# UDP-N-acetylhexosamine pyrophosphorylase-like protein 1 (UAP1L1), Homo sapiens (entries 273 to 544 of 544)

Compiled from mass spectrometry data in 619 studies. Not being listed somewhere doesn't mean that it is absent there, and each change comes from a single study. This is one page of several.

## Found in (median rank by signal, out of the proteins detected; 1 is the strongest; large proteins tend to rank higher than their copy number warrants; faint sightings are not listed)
PL-21 cells [no. 3000 of 5700 (1 study)]
HMy2.C1R cells [no. 3500 of 7700 (1 study)]
JHOC-5 cells [no. 3300 of 6900 (2 studies, 3100 to 3600)]
iPSC-derived cardiomyocytes [no. 3800 of 8800 (2 studies, 2800 to 4800)]
ME-1 cells [no. 3100 of 5800 (1 study)]
mesenchymal stem cells [no. 3400 of 6900 (2 studies, 3100 to 3600)]
jejunal enterocytes [no. 3200 of 6200 (1 study)]
blood platelets [no. 2600 of 4100 (1 study)]
OCI-AML2 cells [no. 3200 of 6100 (1 study)]
colon [no. 3100 of 5800 (2 studies, 1500 to 4700)]
leukemic stem/progenitor cells [no. 3600 of 7800 (1 study)]
bronchoalveolar lavage fluid [no. 2800 of 4600 (1 study)]
JJN-3 cells [no. 3800 of 8400 (1 study)]
MRC-5 cells [no. 2800 of 4700 (2 studies, 2200 to 3400)]
SK-MEL-239 cells [no. 2800 of 4700 (1 study)]
colon cancer cells [no. 3200 of 6100 (1 study)]
lung tumor [no. 3400 of 6600 (3 studies, 2700 to 3900)]
OCI-Ly1 cells [no. 3700 of 7900 (1 study)]
induced neurons [no. 3600 of 7600 (1 study)]
pelvis bone marrow [no. 3100 of 5500 (1 study)]
MRC-5 cells (Homo sapiens with Simian adenovirus Y25 with Severe acute respiratory syndrome coronavirus 2) [no. 3200 of 5900 (1 study)]
A549-ACE2 cells (Homo sapiens with Severe acute respiratory syndrome coronavirus 2) [no. 3200 of 5700 (1 study)]
MAST109 cells [no. 4000 of 8700 (1 study)]
MIA PaCa-2 cells [no. 3500 of 6900 (4 studies, 1100 to 4500)]
Mast97 cells [no. 4000 of 8700 (1 study)]
valve interstitial cells [no. 3700 of 7600 (1 study)]
CD8+ CAR-T cells [no. 3400 of 6400 (1 study)]
BLM cells [no. 3800 of 7700 (1 study)]
limbal epithelial stem cells [no. 2800 of 4100 (1 study)]
dermal lymphatic endothelial cells [no. 2900 of 4600 (1 study)]
frontal cortex [no. 3200 of 5500 (2 studies, 2800 to 3600)]
T2 cells [no. 3000 of 4700 (1 study)]
HEK293 cells [no. 3700 of 7200 (18 studies, middle half 3100 to 4800)]
HT-1080 cells [no. 3900 of 8200 (3 studies, 1700 to 5200)]
IGROV1 cells [no. 3100 of 5200 (1 study)]
peripheral blood mononuclear cells [no. 3400 of 6100 (4 studies, 2400 to 4100)]
iPSC-derived astrocytes [no. 3600 of 6900 (2 studies, 2600 to 4700)]
cerebral cortex [no. 3300 of 5600 (3 studies, 2200 to 3600)]
T cells [no. 3000 of 4800 (2 studies, 2600 to 3500)]
pancreatic stroma [no. 3200 of 5300 (1 study)]
myocardium [no. 3400 of 6000 (1 study)]
SUM159PT cells [no. 3400 of 6000 (4 studies, 1700 to 4700)]
prefrontal cortex [no. 4100 of 8500 (1 study)]
K562 cells [no. 3800 of 7300 (8 studies, middle half 2700 to 5000)]
hESC-derived organoids [no. 3700 of 7200 (1 study)]
OV81.2 cells [no. 3800 of 7200 (1 study)]
induced pluripotent stem cells [no. 3900 of 7800 (3 studies, 3900 to 5100)]
SIG-M5 cells [no. 3400 of 5800 (1 study)]
KCNR cells [no. 4100 of 8700 (1 study)]
thoracic aorta [no. 3700 of 6800 (1 study)]
dental pulp stem cells [no. 2900 of 4400 (1 study)]
vertebra [no. 3400 of 5700 (1 study)]
A549 cells (Homo sapiens with Influenza A virus) [no. 4200 of 8800 (2 studies, 4000 to 4400)]
SW1463 cells [no. 4200 of 8600 (1 study)]
MDA-MB-468 cells [no. 4100 of 8200 (2 studies, 3300 to 4800)]
granulosa cells [no. 3200 of 5200 (2 studies, 3200 to 3300)]
AC16 cells (Homo sapiens with Severe acute respiratory syndrome coronavirus 2) [no. 3000 of 4400 (1 study)]
SH-SY5Y cells [no. 3900 of 7500 (9 studies, middle half 2800 to 4400)]
HaCaT cells (Homo sapiens with Human alphaherpesvirus 1) [no. 3700 of 6600 (1 study)]
giant cell tumor of bone cells [no. 3800 of 7000 (1 study)]
tumor pericytes [no. 3400 of 5600 (1 study)]
hepatic stellate cells [no. 3700 of 6400 (1 study)]
SW1990 cells [no. 3800 of 7000 (1 study)]
KM12L4a cells [no. 3500 of 5600 (1 study)]
HFF-1 cells (Homo sapiens with Human betaherpesvirus 5) [no. 3300 of 5100 (1 study)]
low-grade serous ovarian carcinoma cell lines [no. 3400 of 5500 (1 study)]
pelvis [no. 3400 of 5400 (1 study)]
LNCaP AI cells [no. 3800 of 6700 (1 study)]
fibroblasts [no. 4000 of 7300 (3 studies, 2100 to 5100)]
PC-3 cells [no. 4000 of 7200 (4 studies, 2800 to 4100)]
keratinocytes [no. 3300 of 4900 (1 study)]
luminal progenitor cells [no. 3600 of 5800 (1 study)]
hippocampus [no. 3400 of 5300 (1 study)]
LM3 cells [no. 3400 of 5300 (1 study)]
NT2-D1 cells [no. 3300 of 4800 (1 study)]
SW620 cells [no. 4100 of 7300 (2 studies, 3500 to 4700)]
cardiac organoids [no. 3900 of 6600 (1 study)]
CaOV3 cells [no. 3400 of 5000 (1 study)]
exocrine pancreas parenchyma [no. 3700 of 5900 (1 study)]
blastocyst [no. 3700 of 5800 (1 study)]
A549-hACE2 cells [no. 3900 of 6700 (1 study)]
A549 cells [no. 4000 of 6900 (13 studies, middle half 3100 to 4300)]
A375 cells [no. 4000 of 6800 (7 studies, 1700 to 5100)]
peripheral blood leukemia cells [no. 3700 of 5600 (1 study)]
embryoid bodies [no. 4800 of 9500 (1 study)]
tumor [no. 3900 of 6200 (1 study)]
A549-hACE2 cells (Homo sapiens with Severe acute respiratory syndrome coronavirus 2) [no. 4000 of 6700 (1 study)]
AC16 cells [no. 4000 of 6500 (2 studies, 3700 to 4200)]
differentiated neural progenitor cells [no. 3800 of 5900 (1 study)]
PLB-985 cells [no. 3800 of 5900 (1 study)]
CA1 region of hippocampus [no. 3600 of 5300 (1 study)]
bronchial epithelial cells [no. 3700 of 5500 (1 study)]
intestinal organoid monolayers (Homo sapiens with microbial community) [no. 4100 of 6300 (1 study)]
SD-1 cells [no. 3900 of 5700 (1 study)]
bronchial epithelial cells (Homo sapiens with Severe acute respiratory syndrome coronavirus 2) [no. 3700 of 5400 (1 study)]
SNU-C5 cells [no. 4600 of 8000 (1 study)]
SNU-C5 cells (Homo sapiens with Escherichia coli) [no. 4900 of 9100 (1 study)]
liver metastasis [no. 4300 of 7000 (1 study)]
cultured cancer cells [no. 4700 of 8300 (1 study)]
MEG-01 cells [no. 4400 of 7300 (2 studies, 4200 to 4700)]
NCI-H929 cells [no. 4800 of 8500 (1 study)]
osteosarcoma cells [no. 4400 of 7100 (1 study)]
enteroids [no. 4200 of 6300 (1 study)]
fibroblasts (Homo sapiens with Human betaherpesvirus 5) [no. 4400 of 6900 (1 study)]
transplanted colon organoids [no. 4300 of 6700 (1 study)]
colon goblet cells [no. 4500 of 6800 (1 study)]
LPS141 cells [no. 4500 of 6600 (1 study)]
A549 cells (Homo sapiens with Simian adenovirus Y25 with Severe acute respiratory syndrome coronavirus 2) [no. 4400 of 6400 (1 study)]
HCT116 cells [no. 4900 of 7600 (10 studies, middle half 3800 to 5100)]
COR-L24 cells [no. 5200 of 8500 (1 study)]
KM12SM cells [no. 4600 of 6700 (1 study)]
iPSC-derived endothelial cells [no. 4700 of 6700 (1 study)]
LP-1 cells [no. 5200 of 8100 (1 study)]
ovarian tumor [no. 5200 of 8100 (2 studies, 4400 to 6000)]
gastric cancer cell lines [no. 5000 of 7500 (1 study)]
Flp-In T-REx 293 cells [no. 5300 of 8300 (1 study)]
NCI-H1975 cells [no. 5200 of 7900 (1 study)]
colon organoids [no. 5100 of 7500 (1 study)]
T-REx-293 cells [no. 5600 of 8900 (1 study)]
hTERT RPE-1 cells [no. 5300 of 7800 (2 studies, 4700 to 5900)]
embryonic stem cells [no. 5400 of 8100 (2 studies, 4600 to 6200)]
urothelial cells [no. 5200 of 7500 (1 study)]
urothelial cells (Homo sapiens with BK polyomavirus) [no. 5200 of 7500 (1 study)]

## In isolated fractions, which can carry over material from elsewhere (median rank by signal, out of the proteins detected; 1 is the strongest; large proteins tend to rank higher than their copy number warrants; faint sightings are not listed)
fibroblasts, cytosol (Homo sapiens with Murine respirovirus) [no. 850 of 5900 (1 study)]
fibroblasts, cytosol [no. 860 of 6100 (1 study)]
naive pluripotent stem cells, chromatin [no. 1100 of 5600 (1 study)]
engineered vascular tissue, ECM-enriched extract (guanidine) [no. 1500 of 7800 (1 study)]
engineered vascular tissue, soluble extract [no. 1600 of 8100 (1 study)]
brain white matter, myelin [no. 1300 of 4600 (1 study)]
IMR-90 cells, insoluble fraction [no. 1700 of 7300 (1 study)]

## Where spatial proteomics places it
cytosol [U2OS cells, Flp-In 293 cells, HEK293 cells, SGBS adipocytes, SGBS preadipocytes, THP-1 cells]

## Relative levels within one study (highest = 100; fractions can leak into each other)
pleura cancer cell lines 100, skin cancer cell lines 90, autonomic ganglia cancer cell lines 82, haematopoietic and lymphoid cancer cell lines 80, down to ovary cancer cell lines 24
SK-BR-3 cells 100, MCF7 cells 45, LCC2 cells 35, BT-549 cells 32, down to HCC70 cells 24
HCC1419 cells 100, T47D cells 46, MDA-MB-157 cells 45, MCF7 cells 31, down to CAL-51 cells 20
MDA-MB-453 cells 100, SUM185PE cells 97, HCC1599 cells 80, HCC2157 cells 63, down to HCC1937 cells 32
foreskin fibroblasts 100, induced pluripotent stem cells 13, embryoid bodies 10
RKO cells 100, HT-29 cells 22, induced pluripotent stem cells 16
foreskin fibroblasts 100, embryoid bodies 20, embryonic stem cells 17
foreskin fibroblasts 100, embryoid bodies 33, embryonic stem cells 23
A-498 cells 100, ECRF24 cells 9, ACHN cells 7
ML-2 cells 100, Mono-Mac-6 cells 95, U-937 cells 95, MM6 cells 86, down to RS4;11 cells 4
COG-LL-394h cells 100, COG-LL-355h cells 76, PEER cells 74, MHH-CALL-2 cells 66, down to NALM-6 cells 8
HUVEC 100, iPSC-derived endothelial cells 16, induced pluripotent stem cells 9
CAL-33 cells 100, HEK293T cells 73, Jurkat cells 57, SK-N-AS cells 40
Hep3B cells 100, HuH-1 cells 77, Huh7 cells 72, HuH-6 cells 66, down to SNU-182 cells 11
SK-MEL-147 cells 100, MCF7 cells 98, SK-MEL-2 cells 75, BLM cells 47, down to K562 cells 11
PANC-1 cells 100, SW1990 cells 75, Panc 10.05 cells 21, MIA PaCa-2 cells 14, down to HPAC cells 5
GAMG cells 100, RKO cells 50, HepG2 cells 46, MCF7 cells 15, down to A549 cells 3
Hep3B cells 100, HuH-1 cells 77, Huh7 cells 72, Huh-6 cells 66, down to PH5CH-LTm cells 10
NOMO-1 cells 100, MOLM-16 cells 17, K562 cells 9
fractions of MDA-MB-231 cells: small extracellular vesicles 100, blebbisomes 77, large extracellular vesicles 60, motile vesicles 39

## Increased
human 22Rv1 prostate cancer cells; PeS-9 (4 µM, 48 h) vs DMSO vehicle: quantified only in PeS-9 48 h (n=3)
human 22Rv1 prostate cancer cells vs human RWPE-1 benign prostate epithelial cells; 22Rv1 prostate cancer cells vs benign RWPE-1 cells, both in MEM: 1.6x (n=3)
human A375 melanoma cells; TYW2 knockout vs wild type: 1.8x (n=6)
human ASC/TERT1 adipose-derived mesenchymal stem cells carrying an empty vector; osteogenic induction for 14 days vs growth medium (day 0), mock control cells: 1.8x (n=3)
human ASC/TERT1 adipose-derived mesenchymal stem cells carrying a control shRNA vector; osteogenic induction for 14 days vs growth medium (day 0), control shRNA cells: 2x (n=3)
human BT-549 breast cancer cells vs human MCF-10A breast epithelial cells; BT-549 triple-negative breast cancer cells vs non-tumorigenic MCF-10A cells: 2.2x (n=9)
human Calu-3 cells; SARS-CoV-2 infection (24 h) vs mock: 1.4x (n=3)
engineered cardiac microtissues from human embryonic stem cell-derived cardiomyocytes and fibroblasts; hESC-macrophage engraftment vs no macrophages, day 3: 2.1x (n=7)
primary human coronary artery endothelial cells cultured for 7 days; 1% O2 vs 20% O2 for 7 days: 2.1x (n=5)
10-week cortical organoids differentiated from human induced pluripotent stem cells vs human induced pluripotent stem cells (UCLiOO017-A-1 line); cortical organoids (IDMA medium) vs undifferentiated iPSCs: 2.3x (n=3)
10-week cortical organoids differentiated from human induced pluripotent stem cells vs human induced pluripotent stem cells (UCLiOO017-A-1 line); cortical organoids (BrainPhys medium) vs undifferentiated iPSCs: 2.3x (n=3)
cultured human cells (FamC set); Torin plus ATR inhibitor vs Torin alone: 1.5x (n=4)
cultured human cells (FamB set); Torin plus ATR inhibitor vs Torin alone: 1.8x (n=4)
human Hap1 cells; chloroquine vs untreated, both DDI2 knockout: 1.6x (n=2)
human HCC827 lung adenocarcinoma cells; gefitinib-resistant HCC827/GR vs parental HCC827: 3x (n=3)
human HL-60 acute myeloid leukemia cells; venetoclax-azacitidine resistant subline vs parental: quantified only in resistant (n=4)
human Huh7 hepatoma cells; MERS-CoV infection (24 h) vs mock: 1.3x (n=3)
human Huh7 hepatoma cells; 10 mM FAC vs untreated: 1.6x (n=4)
human IMR90 lung fibroblasts; replicative senescence vs proliferative, both treated with 8 uM Bortezomib for 4 h: 1.5x (n=4)
human iPSC-derived cells carrying doxycycline-inducible NGN2, cultured feeder-free; day 7 of neuronal induction vs undifferentiated iPSCs: 3.8x (n=3)
human iPSC-derived cells carrying doxycycline-inducible NGN2, cultured feeder-free; day 14 of neuronal induction vs undifferentiated iPSCs: 3.4x (n=3)
human iPSC-derived cardiomyocytes; day 60 vs day 5 of maturation, wild type: 19x (n=3)
human iPSC-derived cardiomyocytes; day 60 vs day 5 of maturation, cTnC D65A mutant: 19x (n=3)
human induced pluripotent stem cells differentiated into keratinocytes in culture; day 17 of differentiation vs day 0: 2.4x (n=5)
human Ff-I01 iPSCs differentiated into hepatocyte-like cells in 2D culture; day 4 of differentiation vs day 0 iPSCs: 4.2x (n=2)
human Ff-I01 iPSCs differentiated into hepatocyte-like cells in 2D culture; day 7 of differentiation vs day 0 iPSCs: 3x (n=3)
human Ff-I01 iPSCs differentiated into hepatocyte-like cells in 2D culture; day 9 of differentiation vs day 0 iPSCs: 2.6x (n=3)
human Ff-I01 iPSCs differentiated into hepatocyte-like cells in 2D culture; day 21 of differentiation vs day 0 iPSCs: 2.3x (n=3)
immortalized human KM155C25 skeletal muscle satellite cells; differentiation day 1 (24 h) vs proliferating myoblasts (day -1): 2.2x (n=3)
immortalized human KM155C25 skeletal muscle satellite cells; differentiation day 2 (48 h) vs proliferating myoblasts (day -1): 2.1x (n=3)
immortalized human KM155C25 skeletal muscle satellite cells; differentiation day 3 (72 h) vs proliferating myoblasts (day -1): 1.9x (n=3)
immortalized human KM155C25 skeletal muscle satellite cells; differentiation day 4 (96 h) vs proliferating myoblasts (day -1): 2.1x (n=3)
liver tissue from patients with hepatocellular carcinoma; hepatocellular carcinoma tumor vs adjacent non-tumor tissue: 2.5x (n=124)
monocyte-derived myeloid cells from healthy human blood donors vs monocytes from healthy human blood donors; M1 macrophages vs monocytes: 3.5x (n=3)
monocyte-derived myeloid cells from healthy human blood donors vs monocytes from healthy human blood donors; M2 macrophages vs monocytes: 4.2x (n=3)
human MCF-7 breast cancer cells FACS-sorted from 3D spheroids; co-culture with neural progenitor cells vs spheroids alone: 2.3x (n=4)
human MCF7 breast cancer cells; long-term estrogen-deprived (LTED) vs parental, both serum-starved and unstimulated: 1.8x (n=3)
human MCF7 breast cancer cells; long-term estrogen-deprived (LTED) cells in their own estrogen-free medium vs parental cells in normal medium: 1.6x (n=3)
human MCF7 breast cancer cells; long-term estrogen deprivation vs parental regular medium: 1.8x (n=3)
human MDA-MB-231 breast cancer cells vs human MCF-10A breast epithelial cells; MDA-MB-231 triple-negative breast cancer cells vs non-tumorigenic MCF-10A cells: 11x (n=9)
human MIA PaCa-2 pancreatic cancer cells; JPH203 plus MK-2206 vs JPH203 alone: 1.4x (n=3)
primary human monocyte-derived macrophages differentiated in vitro from blood CD14+ monocytes; M2a (M-CSF, then IL-4 and IL-13) vs M1 (GM-CSF, then LPS and IFN-γ): 3.5x (n=4)
primary human monocyte-derived macrophages differentiated in vitro from blood CD14+ monocytes; M2c (M-CSF, then IL-10) vs M1 (GM-CSF, then LPS and IFN-γ): 3.3x (n=4)
human OCI-Ly18 diffuse large B cell lymphoma cells; EZH2 inhibitor vs DMSO: 2.1x (n=4)
human OCI-Ly18 diffuse large B cell lymphoma cells; DOT1L inhibitor plus EZH2 inhibitor vs DMSO: 1.9x (n=4)
human OE33 oesophageal adenocarcinoma cells; radioresistant OE33R vs parental radiosensitive OE33P: 1.6x (n=4)
human PANC-1 pancreatic cancer cells; RMC-7977 (168 h) vs DMSO: 1.7x (n=3)
human pancreatic ductal adenocarcinoma cells; JWJ-01-306 (3 days) vs DMSO: 1.6x (n=3)
human pancreatic ductal adenocarcinoma cells; sotorasib plus JWJ-01-306 vs sotorasib alone (3 days): 1.5x (n=3)
human pancreatic ductal adenocarcinoma cells; JWJ-01-306 (5 days) vs DMSO: 2.2x (n=3)
human pancreatic ductal adenocarcinoma cells; sotorasib plus JWJ-01-306 vs sotorasib alone (5 days): 2x (n=3)
human RD embryonal rhabdomyosarcoma cells; STAU1 knockdown vs control: 2.2x (n=3)
human ReNcell neural stem cells differentiated into neurons; day 8 vs day 0 of neuronal induction, 2D culture: 1.5x (n=2)
human ReNcell neural stem cells differentiated into neurons; day 18 vs day 0 of neuronal induction, 2D culture: 2.4x (n=2)
human ReNcell neural stem cells differentiated into neurons; day 3 vs day 0 of neuronal induction, 3D culture: 1.4x (n=2)
human ReNcell neural stem cells differentiated into neurons; day 8 vs day 0 of neuronal induction, 3D culture: 1.4x (n=2)
human ReNcell neural stem cells differentiated into neurons; day 18 vs day 0 of neuronal induction, 3D culture: 1.7x (n=2)
human RKO colon carcinoma cells; vemurafenib-resistant vs vemurafenib-sensitive parental cells: 1.9x (n=7)
human RPTEC/TERT1 renal proximal tubular epithelial cells; FLCN knockout vs FLCN wild-type: quantified only in FLCN knockout (n=3)
human SH-SY5Y neuroblastoma cells; retinoic acid (7 days) vs vehicle: quantified only in RA 7 d (n=3)
human SH-SY5Y neuroblastoma cells; FT671 vs DMSO, undifferentiated: 3.5x (n=3)
post-mortem middle temporal lobe grey matter from human donors; early-onset Alzheimer's disease vs age-matched cognitively unimpaired younger controls: 1.9x (n=11)
extracellular vesicles from human U266 multiple myeloma cells vs extracellular vesicles from human MM.1s multiple myeloma cells; U266 EVs vs MM.1s EVs: quantified only in U266 EVs (n=3)

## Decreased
human A549 lung adenocarcinoma cells; dexamethasone (1 µM, 48 h) vs untreated: 2.3x (n=4)
primary human brain astrocytes cultured from healthy cortical tissue; HIV-1 and SARS-CoV-2 co-infection vs mock: 1.8x (n=3)
extracellular vesicles released by primary human brain microvascular endothelial cells grown in culture; 50 µM morphine (24 h) vs untreated: 1.5x (n=3)
human cultured cell line; CHIP knockout vs wild type, both treated with 17-AAG: quantified only in WT 17-AAG (n=3)
cultured human cells; covalent PIN1 inhibitor CL41 vs DMSO: 1.3x (n=2)
human Daoy medulloblastoma cells; LIN28B siRNA vs non-targeting control siRNA: 1.7x (n=3)
normal human dermal fibroblasts cultured in vitro; conversion into adipocyte-like cells vs non-converted fibroblasts: 1.7x (n=6)
human HCT116 cells; indisulam (24 h) vs DMSO: 1.6x (n=6)
human HEK293T cells; chronic heat stress 39 °C for 1 day vs 37 °C, wild type: 1.9x (n=3)
human HEK293T cells; chronic heat stress 39 °C for 4 days vs 37 °C, wild type: 2.1x (n=3)
human HEK293T cells; chronic heat stress 39 °C for 1 day vs 37 °C, Hsp90α knockout: 1.6x (n=3)
human HEK293T cells; chronic heat stress 39 °C for 4 days vs 37 °C, Hsp90α knockout: 2x (n=3)
human Hep3B hepatoma cells with endogenous PNPLA3 (HiBiT-tagged); PNPLA3-I148M vs wild-type PNPLA3: 1.5x (n=8)
human Hep3B hepatoma cells with endogenous PNPLA3 (HiBiT-tagged); PNPLA3-I148M vs wild-type PNPLA3, both treated with oleic acid for 16 h: 1.4x (n=8)
human HFFF-TERT fibroblasts; MG132 (from 2 h after infection) vs no MG132, in vaccinia virus infection at 12 h: 1.4x (n=3)
human HT-1080 cells; PSTK knockout vs wild type: 3.8x (n=5)
human HT-1080 cells; PSTK knockout vs wild type, both treated with BSO: quantified only in wild type + BSO (n=5)
human Huh7 cells; 10 µM DUBTAC A1 (48 h) vs DMSO: 1.6x (n=3)
induced hepatocytes differentiated from human iPSCs in culture vs human induced pluripotent stem cells; induced hepatocytes vs iPSCs, both control: 1.7x (n=5)
H9 human embryonic stem cells differentiating into induced neurons by NGN2 induction; day 6 vs day 0 of neuronal differentiation: 1.8x (n=2)
H9 human embryonic stem cells differentiating into induced neurons by NGN2 induction; day 8 vs day 0 of neuronal differentiation: 1.8x (n=2)
H9 human embryonic stem cells differentiating into induced neurons by NGN2 induction; day 10 vs day 0 of neuronal differentiation: 1.6x (n=2)
human induced pluripotent stem cells 201B7 vs human dermal fibroblasts HDF1388 in culture; iPSC 201B7 vs parental dermal fibroblasts: 8.6x (n=3)
human induced pluripotent stem cells differentiated into keratinocytes in culture; passage 0 vs day 17 of differentiation: 2.5x (n=5)
human jejunal enteroids derived from adult stem cells; basal-out suspension culture vs Matrigel culture, both in differentiation medium for 6 days: 2.6x (n=4)
human K029A melanoma cells; chronic BRAF-inhibitor resistant vs parental, both DMSO-treated: 6.8x (n=3)
human LM3 hepatocellular carcinoma cells; MALAT1 knockdown vs negative control: 2x (n=3)
human MDA-MB-231 breast cancer cells; Melbourne Medium vs conventional DMEM, both in 2D culture: 1.5x (n=4)
in vitro polarized macrophages derived from blood monocytes of healthy donors; M1 polarization (LPS + IFN-gamma) vs M2 polarization (IL-4 + IL-13): 2.7x (n=3)
monocyte-derived myeloid cells from healthy human blood donors; CAF-induced MDSC vs immature dendritic cells: 3x (n=3)
human induced pluripotent stem cell-derived retinal pigment epithelium monolayers; 48 h after enzymatic dissociation vs undissociated monolayer: 1.5x (n=3)
human SH-SY5Y neuroblastoma cells; differentiated vs undifferentiated, wild type: 1.6x (n=3)
sonicate fluid from arthroplasty components removed at revision surgery from people; periprosthetic joint infection vs non-infectious arthroplasty failure: 2.4x (n=24)
in vitro stimulated primary human T cells; chronic vs acute stimulation at day 6: 2.9x (n=3)
in vitro stimulated primary human T cells; chronic vs acute stimulation at day 8: 3.6x (n=3)
human naive pluripotent stem cells differentiated in 2D culture toward trophectoderm; 2% DMSO vs N2B27 medium without DMSO: 2.1x
human U251 glioblastoma cells under continuous temozolomide treatment; temozolomide for 6 days vs untreated: 1.8x (n=5)
human U251 glioblastoma cells under continuous temozolomide treatment; temozolomide for 10 days vs untreated: 1.5x (n=5)
human UM-Chor1 chordoma cells expressing Cas9; TBXT-inhibiting DARPin D4 vs control DARPin E3_5, both with non-targeting sgRNA: 1.9x (n=3)
human UM-Chor1 chordoma cells expressing Cas9; TBXT-inhibiting DARPin D4 vs control DARPin E3_5, both with IGFBP3 knockout: 1.6x (n=3)

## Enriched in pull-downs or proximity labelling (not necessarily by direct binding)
streptavidin pull-downs of APEX2-labelled proteins from human HEK293T cells expressing APEX2 fusion constructs; wild-type ZFP36L1-APEX2 pull-down vs GFP-APEX2 control: 3.2x (n=3)
primary high-grade serous ovarian cancer cells derived from patient ascites and cultured ex vivo; 3D spheres enriched for cancer stem cells vs adherent 2D culture: 2.6x (n=10)

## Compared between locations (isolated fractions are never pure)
archival FFPE triple-negative breast cancer tissue, laser-microdissected cellular neighborhoods; immune-enriched vs tumor-enriched cellular neighborhood: 6.4x higher (n=4)
Homo sapiens CD4+ T cells; nucleus vs cytosol, resting cells: 3.4x lower (n=3)
Homo sapiens CD4+ T cells; membrane/organelle fraction vs cytosol, resting cells: 2.6x lower (n=3)
cortical brain tissue of healthy adult humans; isolated cerebral vessels vs bulk cortical tissue: 4.4x lower (n=4)
Homo sapiens; fibroblasts vs iPSCs: 7.9x higher (n=3)
Homo sapiens; foreskin fibroblasts vs H9 embryonic stem cells: 6.1x higher (n=3)
Homo sapiens; foreskin fibroblasts vs HS980 embryonic stem cells: 4x higher (n=3)
Homo sapiens foreskin fibroblasts; nuclear vs cytoplasmic fraction, mock-infected: 4.1x lower (n=3)
Homo sapiens; immortalized HCMEC/D3 cells vs primary HBMVEC: 2.1x lower (n=3)
human HEK293T cells expressing cleavable epitope-tagged SEC61b; microsomes vs cell lysate: 1.7x lower (n=3)
Homo sapiens; HepG2 cells vs PH5CH hepatocytes: 2.9x higher (n=3)
Homo sapiens; HUVECs vs iPSCs: 7.7x higher (n=3)
sorted cells of the IDH1-mutant astrocytoma-derived line LGG275 after growth factor withdrawal; CD44-negative GLAST-negative oligodendrocyte-like cells vs CD44-positive GLAST-positive astrocyte-like cells: 2.2x lower (n=3)
extracellular vesicles from human MDA-MB-231 breast cancer cells; MoVes vs small EVs: 2.3x lower (n=3)
human neural stem cells; nucleus vs cytosol: 2.3x higher (n=4)
Homo sapiens; RKO cells vs iPSCs: 6.2x higher (n=3)